== Homo sapiens NECAB2 (N-terminal EF-hand calcium-binding protein 2) ==

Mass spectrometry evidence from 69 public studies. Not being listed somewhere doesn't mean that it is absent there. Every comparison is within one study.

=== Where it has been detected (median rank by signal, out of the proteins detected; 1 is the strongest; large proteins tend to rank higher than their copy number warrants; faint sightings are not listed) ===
- perirhinal cortex | #560 of 4900 (1 study)
- middle temporal gyrus | #690 of 3200 (1 study)
- temporal lobe | #760 of 3800 (1 study)
- temporal cortex | #910 of 4800 (2 studies, 850 to 980)
- CA1 region of hippocampus | #1100 of 5300 (1 study)
- substantia nigra | #850 of 3200 (4 studies, 560 to 1900)
- midbrain organoids | #750 of 2500 (1 study)
- entorhinal cortex | #1200 of 4800 (1 study)
- subplate | #490 of 830 (1 study)
- amygdala | #740 of 1700 (1 study)
- cerebellar white matter | #540 of 890 (1 study)
- dorsolateral prefrontal cortex | #970 of 2800 (1 study)
- white matter | #1300 of 4700 (2 studies, 1100 to 1500)
- prefrontal cortex | #1400 of 5100 (2 studies, 820 to 2000)
- premotor cortex | #1200 of 3700 (1 study)
- brain | #1400 of 4700 (5 studies, 830 to 4400)
- hippocampus | #1400 of 4200 (3 studies, 880 to 1700)
- cerebral cortex | #1600 of 5500 (5 studies, 670 to 3400)
- sensorimotor cortex | #1300 of 3200 (1 study)
- iPSC-derived cortical neurons | #1700 of 5500 (2 studies, 410 to 3000)
- pheochromocytoma cells | #1500 of 3600 (1 study)
- frontal cortex | #1600 of 3900 (4 studies, 680 to 2000)
- induced neurons | #1800 of 4600 (4 studies, 990 to 3800)
- iPSC-derived neurons | #2300 of 7500 (4 studies, 1100 to 4900)
- pluripotent stem cell-derived neurons | #1900 of 4100 (1 study)
- dentate gyrus | #2100 of 4900 (1 study)
- olfactory bulb | #1800 of 3000 (2 studies, 1700 to 2000)
- meninges | #1700 of 2400 (1 study)
- hippocampal graft (Homo sapiens with Mus musculus) | #3000 of 7600 (1 study)
- motor cortex | #1900 of 3000 (1 study)
- cortical organoids | #2500 of 4900 (2 studies, 2500 to 2600)
- cerebral organoids | #3000 of 6500 (6 studies, 1500 to 4300)
- parietal cortex | #2400 of 3700 (1 study)
- iPSC-derived dopaminergic neurons | #3800 of 8800 (1 study)
- iPSC-derived neural cells | #4400 of 8300 (1 study)
- pancreatic islets | #4100 of 6900 (1 study)
- neurons | #3800 of 5800 (1 study)
- iPSC-derived retinal pigment epithelium | #4600 of 7600 (1 study)

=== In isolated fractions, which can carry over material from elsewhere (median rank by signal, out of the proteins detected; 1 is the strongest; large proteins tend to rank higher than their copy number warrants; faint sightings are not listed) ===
- retina, lysis buffer extract | #910 of 4400 (1 study)
- hippocampus, lysis buffer extract | #910 of 4300 (1 study)

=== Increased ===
- human cerebral organoids derived from stem cells | day 25 vs day 0 of differentiation | 1.6x (n=4)
- human cerebral organoids derived from stem cells | day 43 vs day 0 of differentiation | 1.8x (n=4)
- human cerebral organoids derived from stem cells | day 70 vs day 0 of differentiation | 2x (n=4)
- human cerebral organoids derived from stem cells | day 120 vs day 0 of differentiation | 1.7x (n=4)
- 10-week cortical organoids differentiated from human induced pluripotent stem cells vs human induced pluripotent stem cells (UCLiOO017-A-1 line) | cortical organoids (IDMA medium) vs undifferentiated iPSCs | quantified only in IDMA organoid (n=3)
- 10-week cortical organoids differentiated from human induced pluripotent stem cells vs human induced pluripotent stem cells (UCLiOO017-A-1 line) | cortical organoids (BrainPhys medium) vs undifferentiated iPSCs | quantified only in BrainPhys organoid (n=3)
- embryoid bodies differentiated from human H9 embryonic stem cells vs human H9 embryonic stem cells | embryoid body differentiation vs undifferentiated stem cells | 2.7x (n=3)
- human hiPSC-derived Ngn2-induced neurons vs human hiPSCs | Ngn2-induced neurons (18 days) vs hiPSCs | quantified only in iN neurons (n=2)
- H9 human embryonic stem cells differentiating into induced neurons by NGN2 induction | day 1 vs day 0 of neuronal differentiation | 1.6x (n=2)
- H9 human embryonic stem cells differentiating into induced neurons by NGN2 induction | day 2 vs day 0 of neuronal differentiation | 2.1x (n=2)
- H9 human embryonic stem cells differentiating into induced neurons by NGN2 induction | day 4 vs day 0 of neuronal differentiation | 3.4x (n=2)
- H9 human embryonic stem cells differentiating into induced neurons by NGN2 induction | day 6 vs day 0 of neuronal differentiation | 7.1x (n=2); this study has 3 more such comparisons
- human iPSC-derived NGN2-induced glial-free excitatory neurons (igNeurons) differentiated from iPSCs | 9 days of differentiation vs undifferentiated iPSCs | 28x (n=3)
- human iPSC-derived NGN2-induced glial-free excitatory neurons (igNeurons) differentiated from iPSCs | day 40 neurons vs undifferentiated iPSCs | 24x (n=3)
- human iPSC-derived cells carrying doxycycline-inducible NGN2, cultured feeder-free | day 7 of neuronal induction vs undifferentiated iPSCs | quantified only in Day 7 neurons (n=3)
- human iPSC-derived cells carrying doxycycline-inducible NGN2, cultured feeder-free | day 14 of neuronal induction vs undifferentiated iPSCs | quantified only in Day 14 neurons (n=3)
- human KOLF2.1J iPSCs differentiated into neurons in culture | day 3 of neuronal differentiation vs undifferentiated iPSCs | 35x (n=5)
- human KOLF2.1J iPSCs differentiated into neurons in culture | day 7 of neuronal differentiation vs undifferentiated iPSCs | 82x (n=5)
- human KOLF2.1J iPSCs differentiated into neurons in culture | day 10 of neuronal differentiation vs undifferentiated iPSCs | 92x (n=5)
- human KOLF2.1J iPSCs differentiated into neurons in culture | day 14 of neuronal differentiation vs undifferentiated iPSCs | 110x (n=5); this study has 2 more such comparisons
- human NGN3-inducible iPSC-derived neurons (NGN3m line) differentiated in culture | day 5 vs day 0 of doxycycline-induced NGN3 differentiation | quantified only in Day 5 (n=3)
- human NGN3-inducible iPSC-derived neurons (NGN3m line) differentiated in culture | day 5 vs day 3 of doxycycline-induced NGN3 differentiation | quantified only in Day 5 (n=3)
- human LUHMES cells differentiated towards neurons in culture | day 15 of differentiation vs day 0, wild type | quantified only in WT day 15 (n=3)
- human SH-SY5Y neuroblastoma cells | heterozygous USP7 knockout vs wild type, undifferentiated | 5.1x (n=3)
- human SH-SY5Y neuroblastoma cells | FT671 vs DMSO, undifferentiated | 5.9x (n=3)

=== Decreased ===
- human iPSC-derived (KOLF2.1J) neurons differentiated for 21 days | HSV-1 (MOI 1, 5 days) vs mock infection | 1.5x (n=3)
- hSYN1::dTomato-positive cells FACS-sorted from telencephalic organoids grown from human H9 dual reporter stem cells | day 120 vs day 40 in hSYN1::dTomato+ neurons | 2.2x (n=3)
- laser-microdissected grey matter of temporal cortex from human post-mortem brain | semantic dementia vs non-demented controls | 2.3x (n=22)

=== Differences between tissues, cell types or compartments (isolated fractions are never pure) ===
- extracellular vesicles isolated by density gradient from postmortem brain tissue of individuals with Alzheimer's disease | density fraction 4 (endo-lysosomal-enriched EVs) vs fraction 1 (plasma membrane-enriched EVs) | 1.5x lower (n=8)
- cortical brain tissue of healthy adult humans | isolated cerebral vessels vs bulk cortical tissue | 3.1x lower (n=4)
- Homo sapiens iPSC-derived cortical neurons | neurites vs somata, wild-type ZNF804A | 2.3x higher (n=5)